Title: Fbxl7, F-box/LRR-repeat protein 7, Mus musculus

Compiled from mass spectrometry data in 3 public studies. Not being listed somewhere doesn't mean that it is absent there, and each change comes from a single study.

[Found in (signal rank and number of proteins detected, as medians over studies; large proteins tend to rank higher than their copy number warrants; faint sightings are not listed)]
kidney glomerulus: #2200 of 8800 (1 study)
cortical astrocytes: #3600 of 6500 (1 study)

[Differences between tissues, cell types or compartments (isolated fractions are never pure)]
Mus musculus | cranial vs spinal motor neurons, both untreated at 0 h | 1.8× lower (n=2)